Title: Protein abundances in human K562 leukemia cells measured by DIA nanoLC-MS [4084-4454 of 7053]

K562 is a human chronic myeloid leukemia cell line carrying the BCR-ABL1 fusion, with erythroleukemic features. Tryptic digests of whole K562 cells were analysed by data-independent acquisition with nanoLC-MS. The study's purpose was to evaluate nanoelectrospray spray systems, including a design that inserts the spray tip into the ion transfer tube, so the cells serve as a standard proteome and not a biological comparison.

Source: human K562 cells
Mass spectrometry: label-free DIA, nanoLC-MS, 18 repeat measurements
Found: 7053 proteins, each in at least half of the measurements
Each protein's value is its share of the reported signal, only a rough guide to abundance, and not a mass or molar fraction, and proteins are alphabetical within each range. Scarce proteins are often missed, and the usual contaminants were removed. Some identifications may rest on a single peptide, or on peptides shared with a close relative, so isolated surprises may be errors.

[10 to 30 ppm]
AAMDC – Mth938 domain-containing protein
AAR2 – Protein AAR2 homolog
ABCB6 – ATP-binding cassette sub-family B member 6
ABCB8 – Mitochondrial potassium channel ATP-binding subunit
ABRAXAS2 – BRISC complex subunit Abraxas 2
ACADS – Short-chain specific acyl-CoA dehydrogenase, mitochondrial
ACSF3 – Malonate--CoA ligase ACSF3, mitochondrial
ACSM4 – Acyl-coenzyme A synthetase ACSM4, mitochondrial
ACTR5 – Actin-related protein 5
ACTR6 – Actin-related protein 6
ACTR8 – Actin-related protein 8
AGO3 – Protein argonaute-3
AGPAT1 – 1-acyl-sn-glycerol-3-phosphate acyltransferase alpha
ALG8 – Dolichyl pyrophosphate Glc1Man9GlcNAc2 alpha-1,3-glucosyltransferase
ALKBH4 – Alpha-ketoglutarate-dependent dioxygenase alkB homolog 4
AMD1 – S-adenosylmethionine decarboxylase proenzyme
ANAPC10 – Anaphase-promoting complex subunit 10
ANKFY1 – Rabankyrin-5
AP1S2 – AP-1 complex subunit sigma-2
ARHGAP35 – Rho GTPase-activating protein 35
ARHGEF6 – Rho guanine nucleotide exchange factor 6
ARIH2 – E3 ubiquitin-protein ligase ARIH2
ARMCX3 – Armadillo repeat-containing X-linked protein 3
ATG13 – Autophagy-related protein 13
ATL3 – Atlastin-3
ATP7A – Copper-transporting ATPase 1
ATXN3 – Ataxin-3
AXIN1 – Axin-1
BAD – Bcl2-associated agonist of cell death
BET1 – BET1 homolog
BPTF – Nucleosome-remodeling factor subunit BPTF
BRD9 – Bromodomain-containing protein 9
C15orf40 – UPF0235 protein C15orf40
C17orf75 – Protein Njmu-R1
C19orf12 – Protein C19orf12
C1orf50 – Uncharacterized protein C1orf50
C1R – Complement C1r subcomponent
CAND2 – Cullin-associated NEDD8-dissociated protein 2
CARD9 – Caspase recruitment domain-containing protein 9
CCDC137 – Coiled-coil domain-containing protein 137
CCDC174 – Coiled-coil domain-containing protein 174
CCDC25 – Coiled-coil domain-containing protein 25
CCDC59 – Thyroid transcription factor 1-associated protein 26
CCDC88A – Girdin
CCNDBP1 – Cyclin-D1-binding protein 1
CD320 – CD320 antigen
CDAN1 – Codanin-1
CDIN1 – CDAN1-interacting nuclease 1
CDYL – Chromodomain Y-like protein
CEBPB – CCAAT/enhancer-binding protein beta
CELF2 – CUGBP Elav-like family member 2
CEP131 – Centrosomal protein of 131 kDa
CETN2 – Centrin-2
CFL2 – Cofilin-2
CHAC2 – Glutathione-specific gamma-glutamylcyclotransferase 2
CHCHD1 – Small ribosomal subunit protein mS37
CHP1 – Calcineurin B homologous protein 1
CINP – Cyclin-dependent kinase 2-interacting protein
CIR1 – Corepressor interacting with RBPJ 1
CIT – Citron Rho-interacting kinase
CLCN7 – H(+)/Cl(-) exchange transporter 7
CLK3 – Dual specificity protein kinase CLK3
CNOT4 – CCR4-NOT transcription complex subunit 4
COG8 – Conserved oligomeric Golgi complex subunit 8
COMMD10 – COMM domain-containing protein 10
COMMD7 – COMM domain-containing protein 7
COQ3 – Ubiquinone biosynthesis O-methyltransferase, mitochondrial
CTCF – Transcriptional repressor CTCF
CYB5A – Cytochrome b5
CYBA – Cytochrome b-245 light chain
CYP51A1 – Lanosterol 14-alpha demethylase
DBR1 – Lariat debranching enzyme
DCAF10 – DDB1- and CUL4-associated factor 10
DCAF6 – DDB1- and CUL4-associated factor 6
DCAF8 – DDB1- and CUL4-associated factor 8
DDHD2 – Triacylglycerol hydrolase DDHD2
DDX28 – Probable ATP-dependent RNA helicase DDX28
DDX31 – ATP-dependent DNA helicase DDX31
DHRS1 – Dehydrogenase/reductase SDR family member 1
DHX33 – ATP-dependent RNA helicase DHX33
DHX34 – Probable ATP-dependent RNA helicase DHX34
DIAPH3 – Protein diaphanous homolog 3
DMAP1 – DNA methyltransferase 1-associated protein 1
DNAJC13 – DnaJ homolog subfamily C member 13
DNAJC6 – Auxilin
DUSP3 – Dual specificity protein phosphatase 3
DVL2 – Segment polarity protein dishevelled homolog DVL-2
DVL3 – Segment polarity protein dishevelled homolog DVL-3
EARS2 – Nondiscriminating glutamyl-tRNA synthetase EARS2, mitochondrial
ECSIT – Evolutionarily conserved signaling intermediate in Toll pathway, mitochondrial
ECT2 – Protein ECT2
EEF1AKMT4 – EEF1A lysine methyltransferase 4
EIF2AK4 – eIF-2-alpha kinase GCN2
EIF4EBP2 – Eukaryotic translation initiation factor 4E-binding protein 2
ELMOD2 – ELMO domain-containing protein 2
EMC10 – ER membrane protein complex subunit 10
EMC4 – ER membrane protein complex subunit 4
EMC7 – Endoplasmic reticulum membrane protein complex subunit 7
EPHB4 – Ephrin type-B receptor 4
ERC1 – ELKS/Rab6-interacting/CAST family member 1
EXOC6 – Exocyst complex component 6
FAAP100 – Fanconi anemia core complex-associated protein 100
FAM118A – Protein FAM118A
FAM3A – Protein FAM3A
FAM83A – Protein FAM83A
FCHSD1 – F-BAR and double SH3 domains protein 1
FHL2 – Four and a half LIM domains protein 2
FKBP14 – Peptidyl-prolyl cis-trans isomerase FKBP14
FKBP15 – FK506-binding protein 15
FKBP9 – Peptidyl-prolyl cis-trans isomerase FKBP9
FMNL1 – Formin-like protein 1
FOXK2 – Forkhead box protein K2
GABPB1 – GA-binding protein subunit beta-1
GATA2 – Endothelial transcription factor GATA-2
GBE1 – 1,4-alpha-glucan-branching enzyme
GDAP2 – Ganglioside-induced differentiation-associated protein 2
GEMIN6 – Gem-associated protein 6
GFI1B – Zinc finger protein Gfi-1b
GFM2 – Ribosome-releasing factor 2, mitochondrial
GLG1 – Golgi apparatus protein 1
GLRX2 – Glutaredoxin-2, mitochondrial
GNPAT – Dihydroxyacetone phosphate acyltransferase
GOLGA4 – Golgin subfamily A member 4
GOLGA5 – Golgin subfamily A member 5
GON4L – GON-4-like protein
GPALPP1 – GPALPP motifs-containing protein 1
GTF2H3 – General transcription factor IIH subunit 3
GULP1 – PTB domain-containing engulfment adapter protein 1
HACL1 – 2-hydroxyacyl-CoA lyase 1
HAUS2 – HAUS augmin-like complex subunit 2
HAUS7 – HAUS augmin-like complex subunit 7
HDAC4 – Histone deacetylase 4
HDDC3 – Guanosine-3',5'-bis(diphosphate) 3'-pyrophosphohydrolase MESH1
HDGFL3 – Hepatoma-derived growth factor-related protein 3
HELLS – Lymphoid-specific helicase
HEMK2 – Methyltransferase HEMK2
HINT3 – Adenosine 5'-monophosphoramidase HINT3
HIP1 – Huntingtin-interacting protein 1
HMBOX1 – Homeobox-containing protein 1
HMCES – Abasic site processing protein HMCES
HRAS – GTPase HRas
IBTK – Inhibitor of Bruton tyrosine kinase
ID1 – DNA-binding protein inhibitor ID-1
IL18 – Interleukin-18
INIP – SOSS complex subunit C
INPP5B – Type II inositol 1,4,5-trisphosphate 5-phosphatase
INTS12 – Integrator complex subunit 12
INTS6 – Integrator complex subunit 6
IQGAP2 – Ras GTPase-activating-like protein IQGAP2
ISCA2 – Iron-sulfur cluster assembly 2 homolog, mitochondrial
JUNB – Transcription factor JunB
KCT2 – Keratinocyte-associated transmembrane protein 2
KCTD3 – BTB/POZ domain-containing protein KCTD3
KDM5B – Lysine-specific demethylase 5B
KIF13A – Kinesin-like protein KIF13A
KIF9/STARD9 – Kinesin-like protein KIF9
KMT2D – Histone-lysine N-methyltransferase 2D
KMT5A – N-lysine methyltransferase KMT5A
LENG8 – Leukocyte receptor cluster member 8
LMO2 – Rhombotin-2
LNPK – Endoplasmic reticulum junction formation protein lunapark
LRR1 – Leucine-rich repeat protein 1
LRRC41 – Leucine-rich repeat-containing protein 41
LTBR – Tumor necrosis factor receptor superfamily member 3
LZTFL1 – Leucine zipper transcription factor-like protein 1
MAD2L1BP – MAD2L1-binding protein
MAGEA3 – Melanoma-associated antigen 3
MAP7D3 – MAP7 domain-containing protein 3
MARK3 – MAP/microtubule affinity-regulating kinase 3
MARS2 – Methionine--tRNA ligase, mitochondrial
MCU – Calcium uniporter protein, mitochondrial
MEAK7 – MTOR-associated protein MEAK7
MECP2 – Methyl-CpG-binding protein 2
MED28 – Mediator of RNA polymerase II transcription subunit 28
MEIS1 – Homeobox protein Meis1
MICAL3 – [F-actin]-monooxygenase MICAL3
MID1IP1 – Mid1-interacting protein 1
MIEF1 – Mitochondrial dynamics protein MIEF1
MIPEP – Mitochondrial intermediate peptidase
MPRIP – Myosin phosphatase Rho-interacting protein
MRPL55 – Large ribosomal subunit protein mL55
MRS2 – Magnesium transporter MRS2 homolog, mitochondrial
MRTFA – Myocardin-related transcription factor A
MTFR2 – Mitochondrial fission regulator 2
MYB – Transcriptional activator Myb
MYD88 – Myeloid differentiation primary response protein MyD88
MZT1 – Mitotic-spindle organizing protein 1
NANP – N-acylneuraminate-9-phosphatase
NAP1L5 – Nucleosome assembly protein 1-like 5
NCAPH2 – Condensin-2 complex subunit H2
NDUFC2 – NADH dehydrogenase [ubiquinone] 1 subunit C2
NEMF – Ribosome quality control complex subunit NEMF
NFKB1 – Nuclear factor NF-kappa-B p105 subunit
NIT1 – Deaminated glutathione amidase
NKTR – NK-tumor recognition protein
NOL4L – Nucleolar protein 4-like
NOSTRIN – Nostrin
NPAT – Protein NPAT
NPTN – Neuroplastin
NR2F6 – Nuclear receptor subfamily 2 group F member 6
NSD2 – Histone-lysine N-methyltransferase NSD2
NSMCE3 – Non-structural maintenance of chromosomes element 3 homolog
NT5DC2 – 5'-nucleotidase domain-containing protein 2
NUB1 – NEDD8 ultimate buster 1
NUDT2 – Bis(5'-nucleosyl)-tetraphosphatase [asymmetrical]
NUDT9 – ADP-ribose pyrophosphatase, mitochondrial
NUFIP1 – FMR1-interacting protein NUFIP1
OSBPL8 – Oxysterol-binding protein-related protein 8
OSTF1 – Osteoclast-stimulating factor 1
OTUD4 – OTU domain-containing protein 4
OTULIN – Ubiquitin thioesterase otulin
PAK4 – Serine/threonine-protein kinase PAK 4
PARD6B – Partitioning defective 6 homolog beta
PARP12 – Protein mono-ADP-ribosyltransferase PARP12
PARVB – Beta-parvin
PATL1 – Protein PAT1 homolog 1
PDE4DIP – Myomegalin
PET100 – Protein PET100 homolog, mitochondrial
PEX1 – Peroxisomal ATPase PEX1
PEX6 – Peroxisomal ATPase PEX6
PFKFB4 – 6-phosphofructo-2-kinase/fructose-2,6-bisphosphatase 4
PGGT1B – Geranylgeranyl transferase type-1 subunit beta
PHIP – PH-interacting protein
PHLDB1 – Pleckstrin homology-like domain family B member 1
PIM2 – Serine/threonine-protein kinase pim-2
PIP4K2B – Phosphatidylinositol 5-phosphate 4-kinase type-2 beta
PISD – Phosphatidylserine decarboxylase proenzyme, mitochondrial
PKMYT1 – Membrane-associated tyrosine- and threonine-specific cdc2-inhibitory kinase
PLXNB2 – Plexin-B2
PMF1 – Polyamine-modulated factor 1
PMS1 – PMS1 protein homolog 1
POLG2 – DNA polymerase subunit gamma-2
PPP1R35 – Protein phosphatase 1 regulatory subunit 35
PPP2R2D – Serine/threonine-protein phosphatase 2A 55 kDa regulatory subunit B delta isoform
PPP3CC – Serine/threonine-protein phosphatase 2B catalytic subunit gamma isoform
PPP6R2 – Serine/threonine-protein phosphatase 6 regulatory subunit 2
PRCC – Proline-rich protein PRCC
PRG4 – Proteoglycan 4
PRKAR1B – cAMP-dependent protein kinase type I-beta regulatory subunit
PRKCQ – Protein kinase C theta type
PROSER2 – Proline and serine-rich protein 2
PSEN2 – Presenilin-2
PTPMT1 – Phosphatidylglycerophosphatase and protein-tyrosine phosphatase 1
PTPN18 – Tyrosine-protein phosphatase non-receptor type 18
PTPN9 – Tyrosine-protein phosphatase non-receptor type 9
PTTG1 – Securin
RAB5B – Ras-related protein Rab-5B
RAB9A – Ras-related protein Rab-9A
RABGAP1 – Rab GTPase-activating protein 1
RAD51C – DNA repair protein RAD51 homolog 3
RAD9A – Cell cycle checkpoint control protein RAD9A
RALBP1 – RalA-binding protein 1
RASA3 – Ras GTPase-activating protein 3
RB1CC1 – RB1-inducible coiled-coil protein 1
RBIS – Ribosomal biogenesis factor
RBP5 – Retinol-binding protein 5
RCC1L – RCC1-like G exchanging factor-like protein
RECQL5 – ATP-dependent DNA helicase Q5
RERE – Arginine-glutamic acid dipeptide repeats protein
RHOBTB3 – Rho-related BTB domain-containing protein 3
RHOT1 – Mitochondrial Rho GTPase 1
RIOX2 – Ribosomal oxygenase 2
RNF169 – E3 ubiquitin-protein ligase RNF169
RPL11 – Large ribosomal subunit protein uL5
RPP25 – Ribonuclease P protein subunit p25
RRAGC – Ras-related GTP-binding protein C
RRP36 – Ribosomal RNA processing protein 36 homolog
RSBN1 – Lysine-specific demethylase 9
RSBN1L – Lysine-specific demethylase RSBN1L
RTL8A – Retrotransposon Gag-like protein 8A
SCD – Stearoyl-CoA desaturase
SEPHS2 – Selenide, water dikinase 2
SETD1A – Histone-lysine N-methyltransferase SETD1A
SETD2 – Histone-lysine N-methyltransferase SETD2
SH3BGR – SH3 domain-binding glutamic acid-rich protein
SH3GL3 – Endophilin-A3
SHCBP1 – SHC SH2 domain-binding protein 1
SHOC2 – Leucine-rich repeat protein SHOC-2
SHPRH – E3 ubiquitin-protein ligase SHPRH
SIKE1 – Suppressor of IKBKE 1
SIRT1 – NAD-dependent protein deacetylase sirtuin-1
SLC11A2 – Natural resistance-associated macrophage protein 2
SLC30A9 – Proton-coupled zinc antiporter SLC30A9, mitochondrial
SLC5A9 – Sodium/glucose cotransporter 4
SLMAP – Sarcolemmal membrane-associated protein
SMAD5 – Mothers against decapentaplegic homolog 5
SMG6 – Telomerase-binding protein EST1A
SNAPC4 – snRNA-activating protein complex subunit 4
SOCS2 – Suppressor of cytokine signaling 2
SOD2 – Superoxide dismutase [Mn], mitochondrial
SPNS1 – Protein spinster homolog 1
STOM – Stomatin
STRN4 – Striatin-4
STT3B – Dolichyl-diphosphooligosaccharide--protein glycosyltransferase subunit STT3B
STX6 – Syntaxin-6
SUDS3 – Sin3 histone deacetylase corepressor complex component SDS3
SUV39H1 – Histone-lysine N-methyltransferase SUV39H1
SYNRG – Synergin gamma
TACC1 – Transforming acidic coiled-coil-containing protein 1
TAF12 – Transcription initiation factor TFIID subunit 12
TAF6 – Transcription initiation factor TFIID subunit 6
TAOK1 – Serine/threonine-protein kinase TAO1
TBC1D9B – TBC1 domain family member 9B
TEX30 – Testis-expressed protein 30
THAP12 – 52 kDa repressor of the inhibitor of the protein kinase
TIPIN – TIMELESS-interacting protein
TJP2 – Tight junction protein 2
TLE5 – TLE family member 5
TLK2 – Serine/threonine-protein kinase tousled-like 2
TMEM184C – Transmembrane protein 184C
TMLHE – Trimethyllysine dioxygenase, mitochondrial
TOM1L1 – TOM1-like protein 1
TOMM20 – Mitochondrial import receptor subunit TOM20 homolog
TOR1A – Torsin-1A
TOR1AIP1 – Torsin-1A-interacting protein 1
TRADD – Tumor necrosis factor receptor type 1-associated DEATH domain protein
TRAF6 – TNF receptor-associated factor 6
TRAPPC1 – Trafficking protein particle complex subunit 1
TRAPPC11 – Trafficking protein particle complex subunit 11
TRAPPC8 – Trafficking protein particle complex subunit 8
TRAPPC9 – Trafficking protein particle complex subunit 9
TRIM5 – Tripartite motif-containing protein 5
TRMU – Mitochondrial tRNA-specific 2-thiouridylase 1
TRNAU1AP – tRNA selenocysteine 1-associated protein 1
TRPV2 – Transient receptor potential cation channel subfamily V member 2
TRUB1 – Pseudouridylate synthase TRUB1
TTF1 – Transcription termination factor 1
TWSG1 – Twisted gastrulation protein homolog 1
UBAP1 – Ubiquitin-associated protein 1
UBN1 – Ubinuclein-1
UBP1 – Upstream-binding protein 1
UBR7 – Putative E3 ubiquitin-protein ligase UBR7
UBXN4 – UBX domain-containing protein 4
UQCC4 – Ubiquinol-cytochrome c reductase complex assembly factor 4
USF2 – Upstream stimulatory factor 2
USP22 – Ubiquitin carboxyl-terminal hydrolase 22
USP4 – Ubiquitin carboxyl-terminal hydrolase 4
USP42 – Ubiquitin carboxyl-terminal hydrolase 42
USP9Y – Ubiquitin carboxyl-terminal hydrolase 9Y
UTP11 – Probable U3 small nucleolar RNA-associated protein 11
VAV1 – Proto-oncogene vav
VCPIP1 – Deubiquitinating protein VCPIP1
VIPAS39 – Spermatogenesis-defective protein 39 homolog
VPS13C – Intermembrane lipid transfer protein VPS13C
VPS26B – Vacuolar protein sorting-associated protein 26B
VPS37B – Vacuolar protein sorting-associated protein 37B
VRK2 – Serine/threonine-protein kinase VRK2
VTI1A – Vesicle transport through interaction with t-SNAREs homolog 1A
WARS2 – Tryptophan--tRNA ligase, mitochondrial
WASHC4 – WASH complex subunit 4
WDR13 – WD repeat-containing protein 13
WDR47 – WD repeat-containing protein 47
WDR73 – Integrator complex assembly factor WDR73
WRAP73 – WD repeat-containing protein WRAP73
YAE1 – Protein YAE1 homolog
YEATS2 – YEATS domain-containing protein 2
YTHDC2 – 3'-5' RNA helicase YTHDC2
ZBTB21 – Zinc finger and BTB domain-containing protein 21
ZC3H8 – Zinc finger CCCH domain-containing protein 8
ZCCHC17 – Zinc finger CCHC domain-containing protein 17
ZCCHC4 – rRNA N(6)-adenosine-methyltransferase ZCCHC4
ZKSCAN1 – Zinc finger protein with KRAB and SCAN domains 1
ZMAT2 – Zinc finger matrin-type protein 2
ZMPSTE24 – CAAX prenyl protease 1 homolog
ZNF106 – Zinc finger protein 106
ZNF451 – E3 SUMO-protein ligase ZNF451
ZNF507 – Zinc finger protein 507
ZNF579 – Zinc finger protein 579
ZNF592 – Zinc finger protein 592
ZNF687 – Zinc finger protein 687
ZNF830 – Zinc finger protein 830